**Culture supernatant proteins of Aeromonas rivuli grown on glucose (1 to 399 of 1198)**

Aeromonas rivuli was grown aerobically in M9 minimal medium with glucose as the carbon source. At the growth plateau the culture was centrifuged, and proteins in the cell-free supernatant were precipitated with trichloroacetic acid and analysed by shotgun proteomics. This fraction is what the study calls the secretome.

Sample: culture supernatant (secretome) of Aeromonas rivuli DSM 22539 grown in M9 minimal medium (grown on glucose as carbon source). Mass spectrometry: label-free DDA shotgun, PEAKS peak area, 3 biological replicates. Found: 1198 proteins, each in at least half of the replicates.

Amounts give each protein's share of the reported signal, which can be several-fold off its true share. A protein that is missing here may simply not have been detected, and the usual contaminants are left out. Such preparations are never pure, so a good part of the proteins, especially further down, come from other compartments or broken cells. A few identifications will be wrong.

1. chaperonin GroEL (WP_042043020.1)	5.9%
2. type I glyceraldehyde-3-phosphate dehydrogenase (WP_033129683.1)	4.9%
3. ABC transporter substrate-binding protein (WP_224432305.1)	3.3%
4. maltose/maltodextrin ABC transporter substrate-binding protein MalE (WP_042043462.1)	2.6%
5. formate C-acetyltransferase (WP_198135265.1)	2.5%
6. glutamate--ammonia ligase (WP_042042627.1)	2.4%
7. bifunctional acetaldehyde-CoA/alcohol dehydrogenase (WP_042042215.1)	2.4%
8. class II fructose-bisphosphate aldolase (WP_042041977.1)	2%
9. molecular chaperone DnaK (WP_042042684.1)	1.7%
10. phosphopyruvate hydratase (WP_042042982.1)	1.6%
11. extracellular solute-binding protein (WP_232301986.1)	1.5%
12. M35 family metallo-endopeptidase (WP_224430700.1)	1.5%
13. NADP-dependent isocitrate dehydrogenase (WP_042039561.1)	1.3%
14. ABC transporter substrate-binding protein (WP_042042300.1)	1.2%
15. TAXI family TRAP transporter solute-binding subunit (WP_042040087.1)	1.2%
16. ketol-acid reductoisomerase (WP_042039839.1)	1.1%
17. alkyl hydroperoxide reductase subunit C (WP_017411392.1)	1.1%
18. branched-chain amino acid ABC transporter substrate-binding protein (WP_042043942.1)	0.94%
19. autonomous glycyl radical cofactor GrcA (WP_042040826.1)	0.93%
20. autotransporter (WP_042041428.1)	0.91%
21. elongation factor G (WP_042043649.1)	0.87%
22. ABC transporter substrate-binding protein (WP_042043482.1)	0.86%
23. HPr family phosphocarrier protein (WP_005303128.1)	0.78%
24. phosphoenolpyruvate-protein phosphotransferase PtsI (WP_042040377.1)	0.76%
25. co-chaperone GroES (WP_005901665.1)	0.75%
26. translation elongation factor Ts (WP_005892045.1)	0.74%
27. serine hydroxymethyltransferase (WP_042041298.1)	0.72%
28. PTS glucose transporter subunit IIA (WP_005906805.1)	0.71%
29. elongation factor Tu (WP_042644447.1)	0.69%
30. 50S ribosomal protein L7/L12 (WP_042043660.1)	0.66%
31. DNA-directed RNA polymerase subunit alpha (WP_005307997.1)	0.64%
32. phosphoglycerate dehydrogenase (WP_042042282.1)	0.62%
33. 30S ribosomal protein S7 (WP_005901834.1)	0.62%
34. 30S ribosomal protein S1 (WP_042042919.1)	0.6%
35. porin OmpA (WP_042040659.1)	0.59%
36. 2 3-bisphosphoglycerate-independent phosphoglycerate mutase (WP_042042644.1)	0.58%
37. DNA-directed RNA polymerase subunit beta' (WP_042043658.1)	0.57%
38. molecular chaperone HtpG (WP_042043141.1)	0.57%
39. 4-hydroxy-tetrahydrodipicolinate synthase (WP_042041727.1)	0.55%
40. superoxide dismutase (WP_042039491.1)	0.54%
41. phosphoenolpyruvate carboxylase (WP_042044280.1)	0.54%
42. DUF2796 domain-containing protein (WP_042041108.1)	0.51%
43. polyribonucleotide nucleotidyltransferase (WP_042041331.1)	0.49%
44. 50S ribosomal protein L2 (WP_042042663.1)	0.48%
45. aspartate/tyrosine/aromatic aminotransferase (WP_224432620.1)	0.48%
46. elongation factor Tu (WP_224431767.1)	0.47%
47. transporter substrate-binding domain-containing protein (WP_042044219.1)	0.47%
48. amino acid ABC transporter substrate-binding protein (WP_042043995.1)	0.45%
49. 50S ribosomal protein L5 (WP_005890912.1)	0.44%
50. hypothetical protein (WP_224430668.1)	0.43%
51. phosphate acetyltransferase (WP_042040337.1)	0.42%
52. 50S ribosomal protein L9 (WP_042044176.1)	0.42%
53. MetQ/NlpA family ABC transporter substrate-binding protein (WP_224432703.1)	0.4%
54. 50S ribosomal protein L1 (WP_042043661.1)	0.4%
55. 30S ribosomal protein S3 (WP_005890900.1)	0.38%
56. dihydrolipoyl dehydrogenase (WP_224431937.1)	0.38%
57. pyruvate dehydrogenase (acetyl-transferring) homodimeric type (WP_224431935.1)	0.38%
58. molybdate ABC transporter substrate-binding protein (WP_224430801.1)	0.38%
59. DNA-directed RNA polymerase subunit beta (WP_042043659.1)	0.38%
60. cysteine synthase A (WP_042040379.1)	0.37%
61. BMP family ABC transporter substrate-binding protein (WP_042039880.1)	0.37%
62. acyl carrier protein (WP_042042492.1)	0.37%
63. citrate synthase (WP_224430441.1)	0.37%
64. 30S ribosomal protein S11 (WP_005319702.1)	0.36%
65. ribose-phosphate pyrophosphokinase (WP_005907893.1)	0.36%
66. 5-(carboxyamino)imidazole ribonucleotide mutase (WP_042039915.1)	0.36%
67. pyruvate kinase PykF (WP_224432446.1)	0.36%
68. RNA-binding protein (WP_083940371.1)	0.34%
69. 50S ribosomal protein L13 (WP_042019612.1)	0.32%
70. 50S ribosomal protein L4 (WP_005890881.1)	0.31%
71. 50S ribosomal protein L25 (WP_005908201.1)	0.31%
72. ornithine carbamoyltransferase (WP_042044276.1)	0.3%
73. DUF2057 domain-containing protein (WP_224432618.1)	0.3%
74. 30S ribosomal protein S13 (WP_005307991.1)	0.29%
75. 50S ribosomal protein L3 (WP_042042661.1)	0.29%
76. Re/Si-specific NAD(P)(+) transhydrogenase subunit alpha (WP_042042612.1)	0.29%
77. trigger factor (WP_042043126.1)	0.29%
78. 50S ribosomal protein L17 (WP_005307999.1)	0.29%
79. 30S ribosomal protein S2 (WP_005892043.1)	0.28%
80. pyruvate kinase (WP_042040591.1)	0.28%
81. 50S ribosomal protein L6 (WP_005890917.1)	0.27%
82. 3-deoxy-7-phosphoheptulonate synthase AroG (WP_224430462.1)	0.27%
83. porin OmpA (WP_042040660.1)	0.26%
84. 50S ribosomal protein L10 (WP_005901820.1)	0.26%
85. FAD-dependent oxidoreductase (WP_042043567.1)	0.26%
86. malate dehydrogenase (WP_005904838.1)	0.26%
87. 30S ribosomal protein S8 (WP_005890915.1)	0.25%
88. ribosome-associated translation inhibitor RaiA (WP_042039693.1)	0.25%
89. 30S ribosomal protein S6 (WP_005895384.1)	0.25%
90. transketolase (WP_042040812.1)	0.24%
91. carbamoyl-phosphate synthase large subunit (WP_042042276.1)	0.24%
92. ATP-dependent chaperone ClpB (WP_042042617.1)	0.24%
93. 50S ribosomal protein L14 (WP_005890908.1)	0.23%
94. adenylosuccinate synthetase (WP_224432414.1)	0.23%
95. Tol-Pal system beta propeller repeat protein TolB (WP_042041562.1)	0.23%
96. nitroreductase family protein (WP_042040893.1)	0.22%
97. 50S ribosomal protein L19 (WP_005892418.1)	0.22%
98. protein-export chaperone SecB (WP_042042645.1)	0.22%
99. pyridoxine 5'-phosphate synthase (WP_042042973.1)	0.22%
100. 6-phosphofructokinase (WP_042043164.1)	0.22%
101. aminomethyl-transferring glycine dehydrogenase (WP_224430679.1)	0.21%
102. asparagine--tRNA ligase (WP_224432551.1)	0.21%
103. glucose-6-phosphate isomerase (WP_224431693.1)	0.21%
104. phosphoribosylformylglycinamidine cyclo-ligase (WP_042039667.1)	0.2%
105. acetolactate synthase small subunit (WP_005899311.1)	0.2%
106. 2 3 4 5-tetrahydropyridine-2 6-dicarboxylate N-succinyltransferase (WP_224431038.1)	0.19%
107. nucleotide 5'-monophosphate nucleosidase PpnN (WP_042041003.1)	0.19%
108. Large ribosomal subunit protein uL16 (rplP)	0.19%
109. 50S ribosomal protein L22 (WP_005890899.1)	0.19%
110. 30S ribosomal protein S16 (WP_005892422.1)	0.19%
111. adenylate kinase (WP_042043142.1)	0.18%
112. Large ribosomal subunit protein bL21 (rplU)	0.18%
113. N-acetyl-gamma-glutamyl-phosphate reductase (WP_042044278.1)	0.18%
114. 50S ribosomal protein L18 (WP_005890919.1)	0.18%
115. maltoporin (WP_224431042.1)	0.18%
116. thiol:disulfide interchange protein DsbA/DsbL (WP_042039847.1)	0.18%
117. dihydroxy-acid dehydratase (WP_224431706.1)	0.18%
118. phosphoribosylformylglycinamidine synthase (WP_042043674.1)	0.18%
119. nucleotide exchange factor GrpE (WP_042042685.1)	0.17%
120. DegQ family serine endoprotease (WP_042041895.1)	0.17%
121. argininosuccinate synthase (WP_042044275.1)	0.17%
122. thioredoxin TrxA (WP_042043962.1)	0.17%
123. inorganic diphosphatase (WP_042041105.1)	0.17%
124. cold-shock protein (WP_224433015.1)	0.17%
125. biosynthetic arginine decarboxylase (WP_042043399.1)	0.16%
126. YtfJ family protein (WP_042041107.1)	0.16%
127. 30S ribosomal protein S4 (WP_005890929.1)	0.16%
128. acetylglutamate kinase (WP_042044277.1)	0.16%
129. 30S ribosomal protein S9 (WP_005891084.1)	0.15%
130. diaminopimelate decarboxylase (WP_224431815.1)	0.15%
131. DNA starvation/stationary phase protection protein (WP_042041451.1)	0.15%
132. 3-phosphoserine/phosphohydroxythreonine transaminase (WP_042040118.1)	0.15%
133. 50S ribosomal protein L11 (WP_016352267.1)	0.14%
134. argininosuccinate lyase (WP_224431363.1)	0.14%
135. PLP-dependent aminotransferase family protein (WP_042041069.1)	0.14%
136. 50S ribosomal protein L27 (WP_005911261.1)	0.14%
137. methionine adenosyltransferase (WP_042040813.1)	0.14%
138. peptide ABC transporter substrate-binding protein (WP_224430444.1)	0.13%
139. DNA-binding protein HU-alpha (hupA)	0.13%
140. threonine--tRNA ligase (WP_042042416.1)	0.13%
141. 50S ribosomal protein L15 (WP_005890925.1)	0.13%
142. Large ribosomal subunit protein uL29 (rpmC)	0.13%
143. ADP-forming succinate--CoA ligase subunit beta (WP_042039825.1)	0.13%
144. serine protease inhibitor ecotin (WP_005901610.1)	0.13%
145. 6 7-dimethyl-8-ribityllumazine synthase (WP_042041304.1)	0.12%
146. cell division protein FtsZ (WP_005891146.1)	0.12%
147. peptidylprolyl isomerase (WP_042040800.1)	0.12%
148. putative selenate ABC transporter substrate-binding protein (WP_224431701.1)	0.12%
149. Small ribosomal subunit protein bS20 (rpsT)	0.12%
150. gamma-glutamyltransferase (WP_224432453.1)	0.12%
151. MalM family protein (WP_042040767.1)	0.12%
152. cold-shock protein (WP_005317918.1)	0.12%
153. 30S ribosomal protein S21 (WP_005309452.1)	0.11%
154. DNA-binding protein HU-beta (WP_005315375.1)	0.11%
155. aspartate aminotransferase family protein (WP_042040841.1)	0.11%
156. asparagine synthase B (WP_042043709.1)	0.11%
157. fumarate hydratase (WP_042044445.1)	0.11%
158. glycine zipper 2TM domain-containing protein (WP_042044314.1)	0.11%
159. trimethylamine-N-oxide reductase TorA (WP_224432293.1)	0.11%
160. transporter substrate-binding domain-containing protein (WP_224432613.1)	0.11%
161. aspartate-semialdehyde dehydrogenase (WP_042042863.1)	0.11%
162. RNA chaperone Hfq (WP_042040962.1)	0.11%
163. 3-phosphoshikimate 1-carboxyvinyltransferase (WP_042040116.1)	0.11%
164. F0F1 ATP synthase subunit beta (WP_042044021.1)	0.11%
165. ABC transporter substrate-binding protein (WP_224430658.1)	0.1%
166. peptidylprolyl isomerase SurA (WP_224432245.1)	0.1%
167. 50S ribosomal protein L20 (WP_005300683.1)	0.1%
168. ATP-dependent Clp endopeptidase proteolytic subunit ClpP (WP_042043127.1)	0.1%
169. translation initiation factor IF-2 (WP_042041326.1)	0.098%
170. Small ribosomal subunit protein uS19 (rpsS)	0.097%
171. ATP phosphoribosyltransferase (WP_042043215.1)	0.097%
172. DNA topoisomerase (ATP-hydrolyzing) subunit A (WP_042042411.1)	0.094%
173. stringent starvation protein A (WP_005891096.1)	0.094%
174. energy-dependent translational throttle protein EttA (WP_042040177.1)	0.093%
175. phenylalanine--tRNA ligase subunit alpha (WP_224432855.1)	0.093%
176. glutamine-hydrolyzing carbamoyl-phosphate synthase small subunit (WP_224430705.1)	0.092%
177. 2-hydroxyacid dehydrogenase (WP_224431527.1)	0.092%
178. nucleoside-diphosphate kinase (WP_042043753.1)	0.092%
179. aspartate carbamoyltransferase (WP_224431486.1)	0.089%
180. triose-phosphate isomerase (WP_042043165.1)	0.088%
181. elongation factor P (WP_042040889.1)	0.088%
182. TIGR04219 family outer membrane beta-barrel protein (WP_042041576.1)	0.086%
183. adenylosuccinate lyase (WP_042039498.1)	0.086%
184. penicillin-binding protein activator (WP_042041885.1)	0.084%
185. FKBP-type peptidyl-prolyl cis-trans isomerase (WP_224432272.1)	0.084%
186. ribosome recycling factor (WP_042040759.1)	0.084%
187. F0F1 ATP synthase subunit alpha (WP_042044019.1)	0.084%
188. phosphoenolpyruvate synthase (WP_224432699.1)	0.083%
189. phosphoribosylaminoimidazolesuccinocarboxamide synthase (WP_224432140.1)	0.082%
190. S9 family peptidase (WP_224431779.1)	0.081%
191. pyruvate dehydrogenase complex dihydrolipoyllysine-residue acetyltransferase (WP_224431936.1)	0.081%
192. leucine-responsive transcriptional regulator Lrp (WP_005300047.1)	0.08%
193. Small ribosomal subunit protein uS14 (rpsN)	0.08%
194. UDP-N-acetylglucosamine 1-carboxyvinyltransferase (WP_042041919.1)	0.08%
195. type VI secretion system contractile sheath large subunit (WP_224430561.1)	0.079%
196. Small ribosomal subunit protein bS18 (rpsR)	0.079%
197. arginine--tRNA ligase (WP_224431506.1)	0.078%
198. ribosome hibernation promoting factor (WP_042041907.1)	0.078%
199. lysine--tRNA ligase (WP_042040946.1)	0.078%
200. Large ribosomal subunit protein bL28 (rpmB)	0.077%
201. leucine--tRNA ligase (WP_042040906.1)	0.076%
202. transcription termination factor NusA (WP_042041324.1)	0.076%
203. endopeptidase La (WP_042043129.1)	0.075%
204. insulinase family protein (WP_224431283.1)	0.075%
205. cystathionine gamma-synthase (WP_042044291.1)	0.075%
206. glutathione synthase (WP_224431070.1)	0.074%
207. ribulose-phosphate 3-epimerase (WP_042040855.1)	0.073%
208. acetolactate synthase 3 large subunit (WP_042039621.1)	0.072%
209. META domain-containing protein (WP_042040391.1)	0.072%
210. bifunctional D-glycero-beta-D-manno-heptose-7-phosphate kinase/D-glycero-beta-D-manno-heptose 1-phosphate adenylyltransferase HldE (WP_042041703.1)	0.072%
211. DNA topoisomerase (ATP-hydrolyzing) subunit B (WP_042043991.1)	0.072%
212. glutamine--tRNA ligase (WP_224432577.1)	0.071%
213. 30S ribosomal protein S12 (WP_005901832.1)	0.07%
214. 50S ribosomal protein L24 (WP_005890910.1)	0.069%
215. glutathione S-transferase N-terminal domain-containing protein (WP_042042258.1)	0.069%
216. acetyl-CoA carboxylase biotin carboxylase subunit (WP_005900342.1)	0.068%
217. sulfate ABC transporter substrate-binding protein (WP_042044264.1)	0.067%
218. outer membrane lipoprotein chaperone LolA (WP_042042900.1)	0.066%
219. uracil phosphoribosyltransferase (WP_005893847.1)	0.066%
220. succinate--CoA ligase subunit alpha (WP_042039826.1)	0.066%
221. non-heme ferritin (WP_042041196.1)	0.065%
222. tryptophan synthase subunit alpha (WP_224432523.1)	0.065%
223. hypothetical protein (WP_224430904.1)	0.065%
224. alanine dehydrogenase (WP_224432734.1)	0.064%
225. methionine--tRNA ligase (WP_224432841.1)	0.064%
226. TonB-dependent receptor (WP_224431689.1)	0.063%
227. amino acid ABC transporter substrate-binding protein (WP_224430979.1)	0.063%
228. methylenetetrahydrofolate reductase (WP_005907772.1)	0.063%
229. glucose-1-phosphate adenylyltransferase (WP_042043149.1)	0.063%
230. aspartate--tRNA ligase (WP_042039730.1)	0.062%
231. alanine--tRNA ligase (WP_224432013.1)	0.062%
232. amidophosphoribosyltransferase (WP_042042894.1)	0.062%
233. RidA family protein (WP_042043656.1)	0.061%
234. carbonate dehydratase (WP_042039636.1)	0.059%
235. ribonuclease R (WP_042044186.1)	0.059%
236. 6-phospho-beta-glucosidase (WP_224430949.1)	0.059%
237. 3-isopropylmalate dehydratase large subunit (WP_042039614.1)	0.059%
238. Large ribosomal subunit protein uL23 (rplW)	0.058%
239. 50S ribosomal protein L30 (WP_005307985.1)	0.058%
240. ribonuclease E activity regulator RraA (WP_042042553.1)	0.056%
241. 30S ribosomal protein S5 (WP_005890922.1)	0.055%
242. glycine cleavage system protein GcvH (WP_042042245.1)	0.055%
243. phosphoglucosamine mutase (WP_042041320.1)	0.055%
244. UMP kinase (WP_042040760.1)	0.055%
245. 30S ribosomal protein S17 (WP_005890905.1)	0.055%
246. 50S ribosomal protein L31 (WP_042042518.1)	0.055%
247. ACP S-malonyltransferase (WP_042042494.1)	0.054%
248. phosphomethylpyrimidine synthase ThiC (WP_232301913.1)	0.054%
249. tol-pal system protein YbgF (WP_224432055.1)	0.054%
250. galactose/glucose ABC transporter substrate-binding protein MglB (WP_224431496.1)	0.053%
251. nitrogen regulatory protein P-II (WP_005895417.1)	0.052%
252. 3-isopropylmalate dehydrogenase (WP_042039615.1)	0.052%
253. DUF3466 family protein (WP_042042461.1)	0.052%
254. thiamine ABC transporter substrate binding subunit (WP_224431200.1)	0.051%
255. proline--tRNA ligase (WP_042041574.1)	0.051%
256. CTP synthase (glutamine hydrolyzing) (WP_042042981.1)	0.051%
257. IMP dehydrogenase (WP_042039799.1)	0.051%
258. glycine betaine/L-proline ABC transporter substrate-binding protein ProX (WP_224431166.1)	0.05%
259. carboxy terminal-processing peptidase (WP_042042451.1)	0.05%
260. tryptophan synthase subunit beta (WP_224432524.1)	0.049%
261. trimethylamine-N-oxide reductase TorA (WP_224431761.1)	0.049%
262. phosphate ABC transporter substrate-binding protein PstS family protein (WP_224430985.1)	0.049%
263. S-ribosylhomocysteine lyase (WP_005895411.1)	0.049%
264. HslU--HslV peptidase ATPase subunit (WP_224431508.1)	0.048%
265. cAMP-activated global transcriptional regulator CRP (WP_005896734.1)	0.048%
266. GrxA family glutaredoxin (WP_042042225.1)	0.048%
267. ATP-dependent protease subunit HslV (WP_042042565.1)	0.047%
268. two-component system response regulator ArcA (WP_042040388.1)	0.047%
269. beta-ketoacyl-ACP synthase I (WP_042042842.1)	0.045%
270. phenylalanine--tRNA ligase subunit beta (WP_224432856.1)	0.045%
271. RNA chaperone/antiterminator CspA (WP_005316548.1)	0.045%
272. flagellar hook protein FlgE (WP_224430825.1)	0.044%
273. DEAD/DEAH box helicase (WP_042043723.1)	0.044%
274. glutamine-hydrolyzing GMP synthase (WP_224430456.1)	0.044%
275. Gfo/Idh/MocA family oxidoreductase (WP_042042265.1)	0.044%
276. glutamate synthase large subunit (WP_224430716.1)	0.044%
277. alanine dehydrogenase (WP_042039900.1)	0.044%
278. transaldolase (WP_224431075.1)	0.043%
279. PhoH family protein (WP_042039607.1)	0.043%
280. rod shape-determining protein (WP_005308111.1)	0.043%
281. SRPBCC domain-containing protein (WP_042040626.1)	0.043%
282. homoserine kinase (WP_157013884.1)	0.043%
283. outer membrane protein transport protein (WP_224432776.1)	0.043%
284. leucyl aminopeptidase (WP_042041634.1)	0.042%
285. single-stranded DNA-binding protein (WP_042042028.1)	0.042%
286. 50S ribosomal protein L32 (WP_005908717.1)	0.042%
287. hypothetical protein (WP_040319391.1)	0.041%
288. OmpH family outer membrane protein (WP_042040753.1)	0.041%
289. PatB family C-S lyase (WP_224432416.1)	0.041%
290. ribonuclease E (WP_224430438.1)	0.04%
291. ribonuclease E (WP_042042501.1)	0.04%
292. transcription elongation factor GreA (WP_005903968.1)	0.04%
293. porin (WP_042044143.1)	0.04%
294. lactoylglutathione lyase (WP_042042236.1)	0.04%
295. chorismate mutase (WP_224432956.1)	0.039%
296. DsbA family protein (WP_042041457.1)	0.039%
297. type VI secretion system effector Hcp1 (WP_042040039.1)	0.039%
298. outer membrane protein assembly factor BamA (WP_042040754.1)	0.039%
299. phospholipid-binding protein MlaC (WP_042041916.1)	0.039%
300. low-specificity L-threonine aldolase (WP_042043708.1)	0.039%
301. peptide chain release factor 2 (WP_157013917.1)	0.039%
302. hypothetical protein (WP_157014084.1)	0.038%
303. flagellar biosynthesis anti-sigma factor FlgM (WP_224430828.1)	0.038%
304. carbonate dehydratase (WP_042040052.1)	0.037%
305. acetate kinase (WP_042041139.1)	0.037%
306. phosphoenolpyruvate carboxykinase (ATP) (WP_224431383.1)	0.037%
307. glutathione-disulfide reductase (WP_224431653.1)	0.037%
308. 4-aminobutyrate--2-oxoglutarate transaminase (WP_224430953.1)	0.037%
309. alkyl hydroperoxide reductase subunit F (WP_042043729.1)	0.037%
310. tetratricopeptide repeat protein (WP_042040699.1)	0.036%
311. ADP-glyceromanno-heptose 6-epimerase (WP_224431592.1)	0.036%
312. molybdopterin molybdotransferase MoeA (WP_224430790.1)	0.036%
313. hypothetical protein (WP_042043716.1)	0.036%
314. thioredoxin-disulfide reductase (WP_042042903.1)	0.035%
315. DUF1090 domain-containing protein (WP_042041336.1)	0.035%
316. isoleucine--tRNA ligase (WP_224431307.1)	0.035%
317. PrkA family serine protein kinase (WP_042042404.1)	0.035%
318. type VI secretion system contractile sheath small subunit (WP_042043873.1)	0.035%
319. arginine deiminase (WP_042042597.1)	0.034%
320. DNA-directed RNA polymerase subunit omega (WP_005307060.1)	0.034%
321. acetyl-CoA carboxylase biotin carboxyl carrier protein (WP_042041293.1)	0.034%
322. phosphoglycerate kinase (WP_042041978.1)	0.033%
323. phosphoribosylamine--glycine ligase (WP_042043001.1)	0.033%
324. type I DNA topoisomerase (WP_042041488.1)	0.033%
325. serine--tRNA ligase (WP_042042897.1)	0.033%
326. assimilatory sulfite reductase (NADPH) hemoprotein subunit (WP_224431164.1)	0.033%
327. 3-dehydroquinate synthase (WP_224431097.1)	0.033%
328. protease (WP_224430699.1)	0.032%
329. peptidoglycan-associated lipoprotein Pal (WP_042041561.1)	0.032%
330. two-component system response regulator OmpR (WP_005890831.1)	0.031%
331. 3-oxoacyl-ACP reductase FabG (WP_042042493.1)	0.031%
332. phosphoglucomutase (alpha-D-glucose-1 6-bisphosphate-dependent) (WP_042039709.1)	0.031%
333. Hsp20 family protein (WP_042043983.1)	0.031%
334. 3-deoxy-8-phosphooctulonate synthase (WP_042040827.1)	0.031%
335. 1 4-dihydroxy-2-naphthoyl-CoA synthase (WP_042039977.1)	0.031%
336. ATP-dependent zinc protease (WP_224432971.1)	0.031%
337. RNA polymerase sigma factor RpoD (WP_224431221.1)	0.031%
338. M48 family metallopeptidase (WP_042040692.1)	0.03%
339. lipase (WP_042043953.1)	0.03%
340. aspartate ammonia-lyase (WP_042043016.1)	0.03%
341. bifunctional methylenetetrahydrofolate dehydrogenase/methenyltetrahydrofolate cyclohydrolase FolD (WP_042042858.1)	0.029%
342. 3-hydroxyacyl-[acyl-carrier-protein] dehydratase FabA (WP_198135282.1)	0.029%
343. universal stress protein (WP_042041199.1)	0.029%
344. bifunctional 3 4-dihydroxy-2-butanone-4-phosphate synthase/GTP cyclohydrolase II (WP_042041303.1)	0.029%
345. tyrosine--tRNA ligase (WP_042040807.1)	0.029%
346. M13 family metallopeptidase (WP_224431022.1)	0.029%
347. Xaa-Pro dipeptidase (WP_042039603.1)	0.028%
348. homoserine O-succinyltransferase (WP_042040005.1)	0.028%
349. c-type cytochrome (WP_042044111.1)	0.028%
350. uridine phosphorylase (WP_042043915.1)	0.028%
351. 2-oxoglutarate dehydrogenase complex dihydrolipoyllysine-residue succinyltransferase (WP_224430440.1)	0.028%
352. Fe(3+) ABC transporter substrate-binding protein (WP_042044411.1)	0.028%
353. retention module-containing protein (WP_224430599.1)	0.028%
354. glutamate-5-semialdehyde dehydrogenase (WP_224432210.1)	0.028%
355. Lpp/OprI family alanine-zipper lipoprotein (WP_005897212.1)	0.027%
356. hypothetical protein (WP_224431240.1)	0.027%, found in 2 of 3
357. hypothetical protein (WP_042041969.1)	0.027%, found in 2 of 3
358. leucyl aminopeptidase family protein (WP_224432987.1)	0.027%
359. 1-(5-phosphoribosyl)-5-[(5-phosphoribosylamino)methylideneamino]imidazole-4-carboxamide isomerase (WP_224430488.1)	0.027%
360. porin OmpA (WP_224431972.1)	0.027%
361. hypothetical protein (WP_042042036.1)	0.027%
362. threonine synthase (WP_042040396.1)	0.027%
363. glutamate--tRNA ligase (WP_224432129.1)	0.027%
364. transcription termination factor Rho (WP_042043959.1)	0.026%
365. flagellar filament capping protein FliD (WP_042043545.1)	0.026%
366. trans-2-enoyl-CoA reductase family protein (WP_042042227.1)	0.026%
367. thiol peroxidase (WP_042044238.1)	0.026%
368. phosphatase (WP_042040597.1)	0.026%
369. aminopeptidase PepB (WP_224432692.1)	0.026%
370. phosphopentomutase (WP_042041617.1)	0.026%
371. peptide ABC transporter substrate-binding protein (WP_042043316.1)	0.026%
372. aminoacyl-histidine dipeptidase (WP_042039770.1)	0.026%
373. L D-transpeptidase family protein (WP_042040929.1)	0.026%
374. translational GTPase TypA (WP_042042628.1)	0.025%
375. tryptophan--tRNA ligase (WP_042040853.1)	0.025%
376. YfcZ/YiiS family protein (WP_042040071.1)	0.025%
377. azurin (WP_042040269.1)	0.025%
378. flavodoxin-dependent (E)-4-hydroxy-3-methylbut-2-enyl-diphosphate synthase (WP_042043762.1)	0.025%
379. acetate kinase (WP_224432072.1)	0.025%, found in 2 of 3
380. glycerol kinase GlpK (WP_042043437.1)	0.025%
381. adenosine deaminase (WP_224431750.1)	0.025%
382. methionine ABC transporter substrate-binding lipoprotein MetQ (WP_042039790.1)	0.024%
383. dipeptidase PepE (WP_042040935.1)	0.024%
384. UDP-N-acetylglucosamine 2-epimerase (non-hydrolyzing) (WP_224431346.1)	0.024%
385. type I methionyl aminopeptidase (WP_042040761.1)	0.024%
386. imidazole glycerol phosphate synthase subunit HisF (WP_224430489.1)	0.024%
387. YebC/PmpR family DNA-binding transcriptional regulator (WP_042039729.1)	0.024%
388. lipase (WP_224431661.1)	0.023%
389. carboxypeptidase M32 (WP_224432333.1)	0.023%
390. DNA polymerase III subunit beta (WP_042043994.1)	0.023%
391. YajQ family cyclic di-GMP-binding protein (WP_042040804.1)	0.023%
392. aspartate carbamoyltransferase regulatory subunit (WP_005890729.1)	0.023%
393. translation initiation factor IF-1 (WP_005300033.1)	0.023%
394. hypothetical protein (WP_042039998.1)	0.023%
395. ornithine carbamoyltransferase (WP_042042599.1)	0.023%
396. translation initiation factor IF-3 (WP_040319409.1)	0.023%
397. PTS system regulator TmaR (WP_042041924.1)	0.022%
398. GatB/YqeY domain-containing protein (WP_042042993.1)	0.022%
399. acetylornithine deacetylase (WP_042044279.1)	0.022%

Cytoplasmic proteins such as GroEL, glyceraldehyde-3-phosphate dehydrogenase, DnaK, elongation factors and ribosomal proteins dominate the top of the list. This most likely reflects cell lysis in the stationary culture rather than active secretion. Periplasmic ABC transporter substrate-binding proteins and an M35 family metallo-endopeptidase are also prominent.